## Homo sapiens NEU4, Sialidase-4 [Q8WWR8]

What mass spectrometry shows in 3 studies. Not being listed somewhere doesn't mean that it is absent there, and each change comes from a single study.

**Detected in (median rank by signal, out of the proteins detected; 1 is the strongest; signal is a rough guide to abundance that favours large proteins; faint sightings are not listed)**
  Ewing sarcoma cells: rank 3900 of 7300 (1 study)
  VL-17A cells: rank 3800 of 6100 (1 study)
  HepG2 cells: rank 4400 of 8200 (1 study)